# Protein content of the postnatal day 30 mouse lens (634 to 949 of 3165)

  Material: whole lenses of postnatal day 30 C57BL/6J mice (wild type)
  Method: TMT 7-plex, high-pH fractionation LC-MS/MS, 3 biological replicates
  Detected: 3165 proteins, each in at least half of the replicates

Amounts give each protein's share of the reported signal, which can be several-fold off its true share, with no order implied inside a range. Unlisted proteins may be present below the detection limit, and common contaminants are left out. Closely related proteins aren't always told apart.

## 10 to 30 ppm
ATP-binding cassette sub-family F member 1 (Abcf1); Medium-chain specific acyl-CoA dehydrogenase, mitochondrial (Acadm); Cytoplasmic aconitate hydratase (Aco1); Alpha-actinin-3 (Actn3/Actn4/Actn1); Alpha-adducin (Add1); Adenosine kinase (Adk); Adenylosuccinate lyase (Adsl); Afadin (Afdn); S-adenosylhomocysteine hydrolase-like protein 1 (Ahcyl1/Ahcyl2/Ahcy); Aminoacyl tRNA synthase complex-interacting multifunctional protein 2 (Aimp2); Adenylate kinase 2, mitochondrial (Ak2); Aflatoxin B1 aldehyde reductase member 2 (Akr7a2); Delta-1-pyrroline-5-carboxylate synthase (Aldh18a1).
Aldehyde dehydrogenase, mitochondrial (Aldh2); Amphiphysin (Amph); AP-1 complex subunit gamma-1 (Ap1g1); AP-1 complex subunit mu-1 (Ap1m1); AP-2 complex subunit beta (Ap2b1); Acylamino-acid-releasing enzyme (Apeh); DNA repair nuclease/redox regulator APEX1 (Apex1); Apolipoprotein A-I (Apoa1); ADP-ribosylation factor 5 (Arf5); Rho GTPase-activating protein 1 (Arhgap1); Actin-related protein 2/3 complex subunit 3 (Arpc3); Actin-related protein 2/3 complex subunit 4 (Arpc4); cAMP-regulated phosphoprotein 19 (Arpp19).
Arsenite methyltransferase (As3mt); Argininosuccinate lyase (Asl); Sodium/potassium-transporting ATPase subunit beta-3 (Atp1b3); ATP synthase peripheral stalk subunit b, mitochondrial (Atp5pb); ATP synthase peripheral stalk subunit d, mitochondrial (Atp5pd); V-type proton ATPase subunit C 1 (Atp6v1c1); B-cell receptor-associated protein 31 (Bcap31); Basigin (Bsg); Transcription factor BTF3 (Btf3); Carbonic anhydrase 2 (Ca2); Calcium-binding protein 39 (Cab39); Multifunctional protein CAD (Cad); Cell adhesion molecule 1 (Cadm1).
Calumenin (Calu); Calpain small subunit 1 (Capns1); F-actin-capping protein subunit alpha-1 (Capza1/Capza2); F-actin-capping protein subunit alpha-2 (Capza2); Caspase-7 (Casp7); Catalase (Cat); Chromobox protein homolog 3 (Cbx3); Cysteine and histidine-rich domain-containing protein 1 (Chordc1); Clathrin light chain B (Cltb); Cytosolic non-specific dipeptidase (Cndp2); Calponin-2 (Cnn2/Cnn3); Coatomer subunit gamma-1 (Copg1); COP9 signalosome complex subunit 2 (Cops2).
COP9 signalosome complex subunit 3 (Cops3); COP9 signalosome complex subunit 6 (Cops6); COP9 signalosome complex subunit 7a (Cops7a); COP9 signalosome complex subunit 8 (Cops8); Coronin-1B (Coro1b); Coronin-1C (Coro1c); Coronin-2B (Coro2b); Carnitine O-palmitoyltransferase 2, mitochondrial (Cpt2); Quinone oxidoreductase (Cryz); Casein kinase II subunit alpha (Csnk2a1); Cysteine and glycine-rich protein 1 (Csrp1); C-terminal-binding protein 2 (Ctbp2/Ctbp1); Cathepsin D (Ctsd).
Cathepsin Z (Ctsz); Cullin-1 (Cul1); Cullin-4A (Cul4a/Cul4b); Cullin-5 (Cul5); Coxsackievirus and adenovirus receptor homolog (Cxadr); Cytochrome c, somatic (Cycs); Cytoplasmic FMR1-interacting protein 1 (Cyfip1/Cyfip2); Dynactin subunit 3 (Dctn3); Dolichyl-diphosphooligosaccharide--protein glycosyltransferase 48 kDa subunit (Ddost); ATP-dependent RNA helicase DDX3X (Ddx3x); Probable ATP-dependent RNA helicase DDX5 (Ddx5); ATP-dependent RNA helicase DHX15 (Dhx15); ATP-dependent RNA helicase A (Dhx9).
DIS3-like exonuclease 2 (Dis3l2); Dihydrolipoyl dehydrogenase, mitochondrial (Dld); DnaJ homolog subfamily A member 1 (Dnaja1); DnaJ homolog subfamily B member 1 (Dnajb1); DnaJ homolog subfamily C member 7 (Dnajc7); Dynamin-2 (Dnm2/Dnm3); Aspartyl aminopeptidase (Dnpep); Cytoplasmic dynein 1 intermediate chain 2 (Dync1i2); Cytoplasmic dynein 1 light intermediate chain 1 (Dync1li1); Dynein light chain 1, cytoplasmic (Dynll1); Enoyl-CoA delta isomerase 1, mitochondrial (Eci1); Endothelial differentiation-related factor 1 (Edf1); 116 kDa U5 small nuclear ribonucleoprotein component (Eftud2).
EH domain-containing protein 1 (Ehd1); Eukaryotic translation initiation factor 1A, X-chromosomal (Eif1ax); Eukaryotic translation initiation factor 2A (Eif2a); Eukaryotic translation initiation factor 3 subunit G (Eif3g); Eukaryotic translation initiation factor 3 subunit M (Eif3m); Eukaryotic translation initiation factor 4E (Eif4e); Eukaryotic translation initiation factor 4 gamma 2 (Eif4g2); Eukaryotic translation initiation factor 4H (Eif4h); ELAV-like protein 1 (Elavl1); Echinoderm microtubule-associated protein-like 4 (Eml4); Endoplasmic reticulum-Golgi intermediate compartment protein 1 (Ergic1); Electron transfer flavoprotein subunit alpha, mitochondrial (Etfa); Electron transfer flavoprotein subunit beta (Etfb).
Phenylalanine--tRNA ligase alpha subunit (Farsa); Ubiquitin-like FUBI-ribosomal protein eS30 fusion protein (Fau); Fumarate hydratase, mitochondrial (Fh); RNA-binding protein FUS (Fus); RNA-binding protein FXR1 (Fxr1); Ras GTPase-activating protein-binding protein 1 (G3bp1); Ras GTPase-activating protein-binding protein 2 (G3bp2); Glucose-6-phosphate 1-dehydrogenase X (G6pdx); Galactokinase (Galk1); Polypeptide N-acetylgalactosaminyltransferase 2 (Galnt2); Glutamate--cysteine ligase regulatory subunit (Gclm); ATPase GET3 (Get3); Golgi apparatus protein 1 (Glg1).
Glutamate dehydrogenase 1, mitochondrial (Glud1); Guanine nucleotide-binding protein G(i) subunit alpha-2 (Gnai2); Guanine nucleotide-binding protein G(I)/G(S)/G(O) subunit gamma-5 (Gng5); Phospholipid hydroperoxide glutathione peroxidase GPX4 (Gpx4); Growth factor receptor-bound protein 2 (Grb2); General transcription factor II-I (Gtf2i); Glycogenin-1 (Gyg1); Histone H2B type 3-B (H2bc26); Hydroxyacyl-coenzyme A dehydrogenase, mitochondrial (Hadh); Trifunctional enzyme subunit alpha, mitochondrial (Hadha); Hydroxyacylglutathione hydrolase, mitochondrial (Hagh); HBS1-like protein (Hbs1l); Haloacid dehalogenase-like hydrolase domain-containing protein 2 (Hdhd2).
Vigilin (Hdlbp); Heme-binding protein 2 (Hebp2); E3 ubiquitin-protein ligase HECTD1 (Hectd1); Huntingtin-interacting protein 1 (Hip1); Hexokinase-2 (Hk2/Hk1); High mobility group protein HMG-I/HMG-Y (Hmga1); Hydroxymethylglutaryl-CoA synthase, cytoplasmic (Hmgcs1); Heterogeneous nuclear ribonucleoprotein A0 (Hnrnpa0); Heterogeneous nuclear ribonucleoprotein F (Hnrnpf); Heterogeneous nuclear ribonucleoprotein H2 (Hnrnph2/Hnrnph1); Hypoxanthine-guanine phosphoribosyltransferase (Hprt1); Peroxisomal multifunctional enzyme type 2 (Hsd17b4); Heat shock 70 kDa protein 4L (Hspa4l).
E3 ubiquitin-protein ligase HUWE1 (Huwe1); Isopentenyl-diphosphate Delta-isomerase 1 (Idi1); Insulin-like growth factor 2 mRNA-binding protein 2 (Igf2bp2/Igf2bp3); Insulin-like growth factor 2 mRNA-binding protein 3 (Igf2bp3); Insulin-like growth factor-binding protein 7 (Igfbp7); Interleukin enhancer-binding factor 3 (Ilf3); MICOS complex subunit Mic60 (Immt); Importin-4 (Ipo4); Ras GTPase-activating-like protein IQGAP1 (Iqgap1); Integrin beta-1 (Itgb1); Inosine triphosphate pyrophosphatase (Itpa); Jupiter microtubule associated homolog 2 (Jpt2); Junction plakoglobin (Jup/Ctnnb1).
Importin subunit alpha-4 (Kpna3); Kinectin (Ktn1); L-lactate dehydrogenase B chain (Ldhb/Ldha); Galectin-3 (Lgals3); Prelamin-A/C (Lmna/Lmnb1/Lmnb2); Prolow-density lipoprotein receptor-related protein 1 (Lrp1); Alpha-2-macroglobulin receptor-associated protein (Lrpap1); Leucine-rich PPR motif-containing protein, mitochondrial (Lrpprc); Leucine-rich repeat-containing protein 59 (Lrrc59); Melanoma-associated antigen D1 (Maged1); Dual specificity mitogen-activated protein kinase kinase 1 (Map2k1); Mitogen-activated protein kinase 3 (Mapk3/Mapk1); Microtubule-associated protein RP/EB family member 1 (Mapre1).
Myristoylated alanine-rich C-kinase substrate (Marcks); Matrin-3 (Matr3); Protein MEMO1 (Memo1); Methionine aminopeptidase 2 (Metap2); Methyltransferase-like 26 (Mettl26); 3-mercaptopyruvate sulfurtransferase (Mpst); C-1-tetrahydrofolate synthase, cytoplasmic (Mthfd1); Myosin regulatory light chain 12B (Myl12b); Myosin light polypeptide 6 (Myl6); Neural cell adhesion molecule 1 (Ncam1); NADH dehydrogenase [ubiquinone] 1 alpha subcomplex subunit 13 (Ndufa13); Cytochrome c oxidase subunit NDUFA4 (Ndufa4); Ubiquitin-like protein NEDD8 (Nedd8).
Serine/threonine-protein kinase Nek9 (Nek9); Nestin (Nes); Nidogen-1 (Nid1); NIF3-like protein 1 (Nif3l1); Glycylpeptide N-tetradecanoyltransferase 1 (Nmt1); Nucleolar protein 3 (Nol3); Non-POU domain-containing octamer-binding protein (Nono); Nardilysin (Nrdc); RNA cytosine C(5)-methyltransferase NSUN2 (Nsun2); Nuclear mitotic apparatus protein 1 (Numa1); Nuclear pore complex protein Nup93 (Nup93); Nucleoredoxin (Nxn); Ornithine aminotransferase, mitochondrial (Oat).
2-oxoglutarate dehydrogenase complex component E1 (Ogdh); Oxysterol-binding protein 1 (Osbp); Protein kinase C and casein kinase II substrate protein 3 (Pacsin3); Serine/threonine-protein kinase PAK 2 (Pak2); Protein-L-isoaspartate(D-aspartate) O-methyltransferase (Pcmt1); Proliferating cell nuclear antigen (Pcna); Calmodulin regulator protein PCP4 (Pcp4); 28 kDa heat- and acid-stable phosphoprotein (Pdap1); Prefoldin subunit 2 (Pfdn2); Prefoldin subunit 5 (Pfdn5); Prefoldin subunit 6 (Pfdn6); Profilin-2 (Pfn2); Prohibitin 1 (Phb1).
Presequence protease, mitochondrial (Pitrm1); Phospholipase A-2-activating protein (Plaa); Serum paraoxonase/arylesterase 2 (Pon2); NADPH--cytochrome P450 reductase (Por); Serine/threonine-protein phosphatase PP1-gamma catalytic subunit (Ppp1cc/Ppp1ca/Ppp1cb); Protein phosphatase 1 regulatory subunit 7 (Ppp1r7); Serine/threonine-protein phosphatase 2A catalytic subunit beta isoform (Ppp2cb/Ppp2ca); Protein phosphatase 3 catalytic subunit alpha (Ppp3ca); Protein arginine N-methyltransferase 5 (Prmt5); Pre-mRNA-processing-splicing factor 8 (Prpf8); Ribose-phosphate pyrophosphokinase 2 (Prps2/Prps1); PC4 and SFRS1-interacting protein (Psip1); Proteasome subunit alpha type-2 (Psma2).
Proteasome subunit beta type-6 (Psmb6); 26S proteasome non-ATPase regulatory subunit 14 (Psmd14); 26S proteasome non-ATPase regulatory subunit 4 (Psmd4); 26S proteasome non-ATPase regulatory subunit 5 (Psmd5); Proteasome activator complex subunit 4 (Psme4); Polypyrimidine tract-binding protein 1 (Ptbp1/Ptbp3); Serine/threonine-protein phosphatase 2A activator (Ptpa); Tyrosine-protein phosphatase non-receptor type 11 (Ptpn11); Poly(U)-binding-splicing factor PUF60 (Puf60); Transcriptional activator protein Pur-alpha (Pura); Transcriptional regulator protein Pur-beta (Purb); Pyrroline-5-carboxylate reductase 3 (Pycr3); Glycogen phosphorylase, brain form (Pygb).
Ras-related protein Rab-5C (Rab5c/Rab5a/Rab5b); Ras-related protein Rab-6A (Rab6a); Ran GTPase-activating protein 1 (Rangap1); Histone-binding protein RBBP4 (Rbbp4); RNA-binding protein 8A (Rbm8a); RNA binding motif protein, X-linked-like-1 (Rbmxl1); Protein RCC2 (Rcc2); Reticulocalbin-2 (Rcn2); Reticulocalbin-3 (Rcn3); Oligoribonuclease, mitochondrial (Rexo2); RNA-binding protein Ro60 (RO60); Large ribosomal subunit protein eL36 (Rpl36); Large ribosomal subunit protein eL42 (Rpl36a).
Large ribosomal subunit protein P1 (Rplp1); Small ribosomal subunit protein uS19 (Rps15); Small ribosomal subunit protein eS26 (Rps26); Reticulon-3 (Rtn3); RuvB-like 1 (Ruvbl1); RuvB-like 2 (Ruvbl2); SUMO-activating enzyme subunit 1 (Sae1); Small COPII coat GTPase SAR1A (Sar1a/Sar1b); Ribosome maturation protein SBDS (Sbds); Sterol carrier protein 2 (Scp2); Succinate dehydrogenase [ubiquinone] flavoprotein subunit, mitochondrial (Sdha); Protein transport protein Sec23A (Sec23a); SEC23-interacting protein (Sec23ip).
Septin-8 (Septin8/Septin11/Septin7); Splicing factor 3B subunit 3 (Sf3b3); Splicing factor 3B subunit 5 (Sf3b5); SH3 domain-binding glutamic acid-rich-like protein 3 (Sh3bgrl3); Serine hydroxymethyltransferase, mitochondrial (Shmt2); SWI/SNF complex subunit SMARCC1 (Smarcc1/Smarcc2); U5 small nuclear ribonucleoprotein 200 kDa helicase (Snrnp200); Sorting nexin-2 (Snx2); Sorting nexin-5 (Snx5); Sorting nexin-6 (Snx6); Spartin (Spart); Sepiapterin reductase (Spr); Spermidine synthase (Srm).
Serine/arginine-rich splicing factor 3 (Srsf3); Serine/arginine-rich splicing factor 7 (Srsf7/Srsf3); Signal transducer and activator of transcription 1 (Stat1); STE20/SPS1-related proline-alanine-rich protein kinase (Stk39); E3 ubiquitin-protein ligase CHIP (Stub1); Activated RNA polymerase II transcriptional coactivator p15 (Sub1); Succinate--CoA ligase [ADP-forming] subunit beta, mitochondrial (Sucla2); Protein SGT1 homolog (Sugt1); TAR DNA-binding protein 43 (Tardbp); Threonine--tRNA ligase 1, cytoplasmic (Tars1); Very-long-chain enoyl-CoA reductase (Tecr); Triokinase/FMN cyclase (Tkfc); Transmembrane emp24 domain-containing protein 10 (Tmed10).
Tropomodulin-1 (Tmod1/Tmod2/Tmod3); Transportin-1 (Tnpo1/Tnpo2); Target of Myb1 membrane trafficking protein (Tom1); Mitochondrial import receptor subunit TOM70 (Tomm70); Tumor protein D52 (Tpd52); Tubulin alpha-4A chain (Tuba4a); Elongation factor Tu, mitochondrial (Tufm); Thioredoxin domain-containing protein 5 (Txndc5); Thioredoxin-like protein 1 (Txnl1); SUMO-activating enzyme subunit 2 (Uba2); E3 ubiquitin-protein ligase UBR4 (Ubr4); UBX domain-containing protein 1 (Ubxn1); Ubiquitin carboxyl-terminal hydrolase isozyme L3 (Uchl3).
Ubiquitin-fold modifier-conjugating enzyme 1 (Ufc1); UDP-glucose:glycoprotein glucosyltransferase 1 (Uggt1); UTP--glucose-1-phosphate uridylyltransferase (Ugp2); Regulator of nonsense transcripts 1 (Upf1); Cytochrome b-c1 complex subunit 1, mitochondrial (Uqcrc1); Cytochrome b-c1 complex subunit 2, mitochondrial (Uqcrc2); Ubiquitin carboxyl-terminal hydrolase 10 (Usp10); Ubiquitin carboxyl-terminal hydrolase 14 (Usp14); Vesicle-associated membrane protein-associated protein A (Vapa); Synaptic vesicle membrane protein VAT-1 homolog (Vat1); Non-selective voltage-gated ion channel VDAC1 (Vdac1); Non-selective voltage-gated ion channel VDAC2 (Vdac2); Vacuolar protein sorting-associated protein 29 (Vps29).
Tryptophan--tRNA ligase, cytoplasmic (Wars1); Exportin-7 (Xpo7); Y-box-binding protein 3 (Ybx3/Ybx1); Protein archease (Zbtb8os).